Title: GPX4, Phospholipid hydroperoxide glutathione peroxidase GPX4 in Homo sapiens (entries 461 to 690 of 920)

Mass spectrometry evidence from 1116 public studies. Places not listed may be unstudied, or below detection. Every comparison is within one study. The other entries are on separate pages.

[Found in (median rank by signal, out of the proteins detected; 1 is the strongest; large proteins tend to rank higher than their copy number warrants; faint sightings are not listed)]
* adipose-derived stem cells	no. 1700 of 3100 (1 study)
* 1411H cells	no. 1400 of 2100 (1 study)
* temporal artery	no. 1900 of 4200 (1 study)
* AMO-1 cells	no. 1900 of 3900 (2 studies, 1200 to 2500)
* CHLA-266 cells	no. 1600 of 2700 (1 study)
* cardiac organoids	no. 2200 of 5200 (2 studies, 2000 to 2400)
* metastatic pancreatic ductal adenocarcinoma tumor	no. 2500 of 7000 (1 study)
* Mono-Mac-6 cells	no. 2300 of 6000 (1 study)
* Caki-2 cells	no. 1700 of 3300 (1 study)
* HFFF-TERT fibroblasts (Homo sapiens with Vaccinia virus)	no. 2500 of 6900 (2 studies, 1900 to 3100)
* oocytes	no. 1300 of 1900 (1 study)
* T-ALL cells	no. 2600 of 7500 (1 study)
* HPNE cells	no. 2100 of 4900 (1 study)
* urothelial tumor cells	no. 1900 of 3700 (1 study)
* OCI-Ly1 cells	no. 2700 of 7900 (1 study)
* urothelial tumoroids	no. 1900 of 3800 (1 study)
* carotid atherosclerotic plaque	no. 2000 of 4400 (1 study)
* KM12 cells	no. 2500 of 6700 (1 study)
* PANC-1 and stellate cell co-culture	no. 1400 of 2000 (1 study)
* colon cancer cells	no. 2400 of 6100 (1 study)
* MOLT-4 cells	no. 2300 of 5600 (2 studies, 2000 to 2500)
* AC16 cells (Homo sapiens with Severe acute respiratory syndrome coronavirus 2)	no. 2000 of 4400 (1 study)
* HFFF-TERT fibroblasts	no. 2600 of 6900 (2 studies, 2200 to 2900)
* MUTZ-3 cells	no. 2000 of 4200 (1 study)
* bone marrow stromal cells	no. 1600 of 2800 (2 studies, 760 to 2500)
* intrahepatic cholangiocarcinoma cell lines	no. 1600 of 2700 (1 study)
* SGBS preadipocytes	no. 1600 of 2600 (1 study)
* alveolar type 2 epithelial cells	no. 1600 of 2600 (1 study)
* GSC456 glioblastoma stem cells	no. 2600 of 7000 (1 study)
* epidermis of skin equivalent	no. 1900 of 3700 (1 study)
* activated CD4+ T cells	no. 1800 of 3400 (1 study)
* iPSC-derived cardioids	no. 2100 of 4600 (1 study)
* tumor	no. 2500 of 6200 (1 study)
* MDA-MB-415 cells	no. 2000 of 4000 (1 study)
* keratinocytes	no. 2000 of 4100 (4 studies, 1800 to 2100)
* fibroblastic foci	no. 1600 of 2700 (1 study)
* esophagus	no. 2400 of 5900 (2 studies, 1700 to 3100)
* pancreatic stroma	no. 2300 of 5300 (1 study)
* brainstem organoids	no. 1700 of 3000 (1 study)
* germinal vesicle oocytes	no. 2400 of 6000 (1 study)
* pancreatic tumor epithelium	no. 1800 of 3200 (1 study)
* osteosarcoma cells	no. 2700 of 7100 (1 study)
* sonicate fluid	no. 1700 of 2700 (1 study)
* colon mucosa	no. 2100 of 4200 (3 studies, 2000 to 2100)
* prostate cancer cells	no. 2900 of 8400 (2 studies, 2200 to 3600)
* cardiac microtissue	no. 1800 of 3300 (1 study)
* 1321N1 cells	no. 3300 of 11000 (1 study)
* RPE1 cells	no. 2300 of 5100 (2 studies, 2000 to 2600)
* HL-60 cells	no. 2400 of 5500 (4 studies, 1400 to 3400)
* SW480 and SW620 cells	no. 2000 of 3700 (1 study)
* T24 cells	no. 2400 of 5700 (3 studies, 1200 to 3200)
* MEG-01 cells	no. 2800 of 7300 (2 studies, 1600 to 3900)
* hepatic stellate cells	no. 2600 of 6400 (1 study)
* RPMI-8226 cells	no. 2600 of 6200 (2 studies, 1800 to 3300)
* diffuse intrinsic pontine glioma cells	no. 1700 of 2600 (1 study)
* osteoblasts	no. 2700 of 7100 (1 study)
* HaCaT cells (Homo sapiens with Human alphaherpesvirus 1)	no. 2500 of 5800 (1 study)
* HFF-1 cells	no. 2800 of 7200 (2 studies, 2200 to 3400)
* tumor pericytes	no. 2400 of 5600 (1 study)
* epidermis	no. 1700 of 2600 (1 study)
* MOLM-13 cells	no. 2500 of 5800 (3 studies, 1600 to 4000)
* SUP-T1 cells	no. 1700 of 2700 (2 studies, 1600 to 1800)
* HT-29 cells	no. 3000 of 8300 (4 studies, 1900 to 4600)
* HGEK-16 gingival keratinocytes (Homo sapiens with Aggregatibacter actinomycetemcomitans)	no. 1900 of 3300 (1 study)
* HGEK-16 gingival keratinocytes (Homo sapiens with Aggregatibacter aphrophilus)	no. 1900 of 3300 (1 study)
* NB1 cells	no. 3000 of 8300 (2 studies, 2100 to 4000)
* thrombus	no. 1600 of 2300 (1 study)
* SET-2 cells	no. 2600 of 5900 (1 study)
* KG-1a cells	no. 2600 of 6000 (1 study)
* OCI-AML3 cells	no. 2200 of 4300 (3 studies, 1900 to 2600)
* organotypic epidermis	no. 2700 of 6700 (1 study)
* HaCaT cells	no. 3100 of 8400 (3 studies, 2600 to 5000)
* HEK293T cells	no. 2600 of 5900 (30 studies, middle half 1800 to 3600)
* HGEK-16 gingival keratinocytes (Homo sapiens with Aggregatibacter aphrophilus with Aggregatibacter actinomycetemcomitans)	no. 1900 of 3300 (1 study)
* colon organoids	no. 1900 of 3300 (3 studies, 1100 to 2700)
* SK-MEL-147 cells	no. 3000 of 8000 (1 study)
* exocrine pancreas parenchyma	no. 2600 of 5900 (1 study)
* iPS cells	no. 2100 of 3800 (4 studies, 2000 to 2200)
* colon goblet cells	no. 2800 of 6800 (1 study)
* HLE-B3 cells	no. 2300 of 4600 (1 study)
* COR-L24 cells	no. 3100 of 8500 (1 study)
* ECRF24 cells	no. 2000 of 3300 (1 study)
* EOL-1 cells	no. 2600 of 5900 (1 study)
* 22Rv1 cells	no. 2500 of 5600 (6 studies, 560 to 4500)
* iris	no. 1800 of 2800 (1 study)
* MDA-MB-231 cells	no. 2400 of 5000 (18 studies, middle half 2000 to 2700)
* myoblasts	no. 1800 of 2700 (2 studies, 1300 to 2200)
* HPB-ALL cells	no. 1900 of 3200 (1 study)
* EA.hy926 cells	no. 3000 of 7900 (2 studies, 2700 to 3400)
* RMG-1 cells	no. 1700 of 2500 (1 study)
* blastocyst	no. 2600 of 5800 (1 study)
* myospheres	no. 1700 of 2500 (1 study)
* brown adipocytes	no. 1900 of 3100 (1 study)
* spleen	no. 2000 of 3200 (1 study)
* midbrain organoids	no. 2700 of 6300 (1 study)
* HEK293 cells	no. 2900 of 7000 (30 studies, middle half 2000 to 3600)
* mitral valve	no. 1900 of 3000 (1 study)
* HK-2 cells (Homo sapiens with Severe acute respiratory syndrome coronavirus 2)	no. 2300 of 4300 (1 study)
* OVCAR-8 cells	no. 2700 of 6300 (2 studies, 2600 to 2800)
* stratum corneum	no. 2100 of 3500 (1 study)
* stem cell-derived cardiomyocyte aggregates	no. 2200 of 4000 (1 study)
* SK-N-BE(2) cells	no. 3000 of 7600 (1 study)
* SUM159PT cells	no. 2700 of 6000 (4 studies, 1500 to 3300)
* RH36 cells	no. 2300 of 4300 (1 study)
* acute myeloid leukemia cells	no. 2300 of 4300 (1 study)
* 1BR3-hTERT cells	no. 3000 of 7400 (1 study)
* kidney tubules	no. 2500 of 5000 (1 study)
* NALM-6 cells	no. 3200 of 8100 (1 study)
* JSQ-3 cells	no. 2000 of 3300 (1 study)
* iPSC-derived cardiac cells	no. 2900 of 6800 (1 study)
* skull bone marrow	no. 2300 of 4300 (1 study)
* craniopharyngioma	no. 2100 of 3600 (1 study)
* Caco-2 cells	no. 2800 of 6000 (4 studies, 990 to 3600)
* PSN1 cells	no. 3400 of 8900 (1 study)
* HGEK-16 gingival keratinocytes	no. 2000 of 3100 (1 study)
* IMR-90 cells	no. 3100 of 7500 (1 study)
* colorectal adenoma	no. 2600 of 5200 (2 studies, 2500 to 2700)
* pheochromocytoma cells	no. 2200 of 3600 (1 study)
* SK-MEL-2 cells	no. 2900 of 6600 (1 study)
* gastric cancer cell lines	no. 3100 of 7500 (1 study)
* MOLT-16 cells	no. 2100 of 3400 (1 study)
* Calu-3 cells	no. 3200 of 7400 (2 studies, 2600 to 3700)
* SKM-1 cells	no. 2800 of 6000 (1 study)
* A375 cells	no. 3000 of 6400 (8 studies, middle half 2700 to 3100)
* synovial fibroblasts	no. 2400 of 4100 (2 studies, 900 to 3800)
* OCI-AML5 cells	no. 2800 of 5900 (1 study)
* A431 cells	no. 2900 of 6200 (2 studies, 1800 to 4000)
* transplanted colon organoids	no. 2500 of 4700 (1 study)
* MIA PaCa-2 cells	no. 2800 of 5600 (8 studies, middle half 2100 to 2900)
* Ramos cells	no. 3000 of 6700 (2 studies, 2100 to 4000)
* PC-3 cells	no. 3000 of 6300 (6 studies, 1900 to 3300)
* Calu-3 cells (Homo sapiens with Severe acute respiratory syndrome coronavirus 2)	no. 3200 of 7400 (3 studies, 2600 to 4800)
* glioblastoma tumor	no. 2100 of 3100 (1 study)
* U-87 MG cells	no. 3300 of 7400 (3 studies, 2100 to 3700)
* A1847 cells	no. 2500 of 4400 (1 study)
* A375R cells	no. 2900 of 5600 (1 study)
* Huh7 cells (Homo sapiens with MERS coronavirus)	no. 3200 of 6900 (1 study)
* ARPE-19 cells	no. 3100 of 6600 (2 studies, 1500 to 4700)
* TIG-3 cells	no. 3100 of 6700 (1 study)
* enteroids	no. 3100 of 6300 (1 study)
* MRC-5 cells	no. 2300 of 3500 (1 study)
* LS174T cells	no. 2700 of 4700 (2 studies, 2000 to 3300)
* myoblasts (Homo sapiens with Zika virus)	no. 2200 of 3300 (1 study)
* Huh7 cells	no. 3400 of 7400 (9 studies, middle half 2500 to 4000)
* NCI-H292 cells	no. 3000 of 6000 (1 study)
* OCI-AML2 cells	no. 2800 of 5200 (2 studies, 2300 to 3400)
* A673 cells	no. 3000 of 5900 (2 studies, 2600 to 3400)
* pericytes	no. 3200 of 6500 (1 study)
* WaGa cells (Homo sapiens with Merkel cell polyomavirus)	no. 2500 of 4000 (1 study)
* pericytes (Homo sapiens with Human immunodeficiency virus 1 with Severe acute respiratory syndrome coronavirus 2)	no. 3200 of 6500 (1 study)
* H4 cells	no. 2800 of 5100 (1 study)
* T47D cells	no. 2900 of 5300 (4 studies, 2400 to 3900)
* BT-20 cells	no. 3600 of 8100 (1 study)
* OKF6/TERT1 cells	no. 2600 of 4100 (1 study)
* AC16 cells	no. 3200 of 6500 (2 studies, 2800 to 3600)
* RC-K8 cells	no. 3600 of 7800 (1 study)
* HT-1080 cells	no. 3800 of 8900 (1 study)
* UT-7 cells	no. 3100 of 5900 (1 study)
* cultured breast cell line	no. 3400 of 6900 (1 study)
* CD8+ CAR-T cells	no. 3300 of 6400 (1 study)
* HCT116 cells	no. 3500 of 7200 (13 studies, middle half 2700 to 3900)
* pericytes (Homo sapiens with Severe acute respiratory syndrome coronavirus 2)	no. 3300 of 6500 (1 study)
* SEM cells	no. 3700 of 8100 (1 study)
* ovarian clear cell carcinoma cells	no. 3300 of 6100 (1 study)
* ML-2 cells	no. 3200 of 5800 (1 study)
* BJ-5ta cells	no. 3400 of 6400 (1 study)
* cultured cancer cells	no. 3900 of 8300 (1 study)
* HepG2 cells	no. 3600 of 7200 (14 studies, middle half 2600 to 4600)
* MelJuSo cells	no. 3500 of 6700 (1 study)
* PNT1A cells	no. 3100 of 5300 (1 study)
* Ishikawa cells	no. 3200 of 5400 (2 studies, 2600 to 3800)
* JJN-3 cells	no. 4000 of 8400 (1 study)
* LP-1 cells	no. 3900 of 8100 (1 study)
* 293T cells	no. 3800 of 7600 (1 study)
* GP2d cells	no. 3400 of 6200 (1 study)
* HCC1937 cells	no. 2800 of 4100 (1 study)
* DKFZ-BT40 cells	no. 3300 of 5600 (1 study)
* 293T cells (Homo sapiens with Severe acute respiratory syndrome coronavirus 2)	no. 3800 of 7600 (1 study)
* fibroblasts (Homo sapiens with Murine respirovirus)	no. 3700 of 7300 (1 study)
* KMS-34 cells	no. 3000 of 4700 (1 study)
* intestinal epithelial cell monolayers	no. 3300 of 5500 (1 study)
* Caco-2 cells (Homo sapiens with Severe acute respiratory syndrome coronavirus 2)	no. 3200 of 5200 (3 studies, 2600 to 3200)
* naive pluripotent stem cells	no. 2900 of 4300 (1 study)
* MD55A3 cells	no. 3900 of 7700 (1 study)
* Huh7 cells (Homo sapiens with Severe acute respiratory syndrome coronavirus 2)	no. 4000 of 7600 (1 study)
* THP-1 macrophages (Homo sapiens with Vaccinia virus)	no. 3900 of 7200 (1 study)
* NB4 cells	no. 3200 of 4900 (2 studies, 2200 to 4200)
* bone marrow mesenchymal stromal cells	no. 3500 of 5800 (1 study)
* BE(2)-C cells	no. 3900 of 7400 (1 study)
* GAMG cells	no. 3900 of 7000 (2 studies, 3200 to 4500)
* A549 cells	no. 4100 of 7700 (12 studies, middle half 3300 to 4500)
* VCaP cells	no. 3700 of 6300 (2 studies, 3000 to 4400)
* RS4;11 cells	no. 3600 of 5800 (1 study)
* HPAF-II cells	no. 3300 of 4900 (1 study)
* LS1034 cells	no. 4200 of 7900 (1 study)
* MEL202 R625G-DEG cells	no. 4200 of 7900 (1 study)
* A549-hACE2 cells (Homo sapiens with Severe acute respiratory syndrome coronavirus 2)	no. 3900 of 6700 (1 study)
* HMC3 cells	no. 4300 of 8100 (2 studies, 3900 to 4600)
* KG-1 cells	no. 3800 of 6000 (1 study)
* A549-hACE2 cells	no. 4100 of 6700 (1 study)
* HFFF2 cells (Homo sapiens with Human betaherpesvirus 5)	no. 4100 of 6800 (1 study)
* PLB-985 cells	no. 3900 of 5900 (1 study)
* pelvis bone marrow	no. 3700 of 5500 (1 study)
* HEL92.1.7 cells	no. 3900 of 5800 (1 study)
* N/TERT-1 keratinocytes	no. 4300 of 6900 (1 study)
* BLM cells	no. 4700 of 7700 (1 study)
* Huh7 cells (Homo sapiens with SARS coronavirus)	no. 4400 of 6500 (1 study)
* HFFF-TERT fibroblasts (Homo sapiens with Human betaherpesvirus 5)	no. 4800 of 7000 (2 studies, 4200 to 5400)
* RKO cells	no. 5000 of 7100 (2 studies, 4900 to 5000)
* D283 Med cells	no. 6400 of 9600 (1 study)

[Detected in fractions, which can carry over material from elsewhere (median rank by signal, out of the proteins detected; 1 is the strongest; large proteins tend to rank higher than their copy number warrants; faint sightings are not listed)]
* breast adipose tissue, extracellular vesicles	no. 94 of 2300 (1 study)
* lens, urea-insoluble fraction	no. 63 of 400 (1 study)
* spinal cord, synaptoneurosomes	no. 360 of 5500 (1 study)
* seminal plasma, extracellular vesicles	no. 290 of 2200 (1 study)
* hippocampus, RIPA buffer extract	no. 520 of 4200 (1 study)
* glomerulus, extracellular matrix-enriched fraction	no. 280 of 1100 (1 study)
* kidney tubulointerstitium, extracellular matrix-enriched fraction	no. 350 of 1500 (1 study)
* red blood cells, membranes	no. 300 of 1100 (1 study)
* retinal pigment epithelium, mitochondria-enriched fraction	no. 640 of 4100 (1 study)
* hippocampus, lysis buffer extract	no. 670 of 4300 (1 study)
* white matter, extracellular vesicles	no. 610 of 3500 (1 study)
* engineered vascular tissue, ECM-enriched extract (guanidine)	no. 960 of 7800 (1 study)
* urine, extracellular vesicles	no. 450 of 1700 (3 studies, 330 to 760)
* THP-1 cells, culture medium	no. 500 of 2000 (1 study)
* iPSC-derived cardiac fibroblast matrix, decellularized extracellular matrix	no. 890 of 5700 (1 study)
* HEK293F cells, sucrose cushion pellet	no. 540 of 2000 (1 study)
* kidney tubulointerstitium, cellular fraction	no. 540 of 2000 (1 study)
* angular gyrus, Sarkosyl-soluble fraction	no. 770 of 4000 (1 study)
* brain white matter, myelin	no. 820 of 4600 (1 study)
* HEK293F cells, cytoplasm	no. 930 of 5700 (1 study)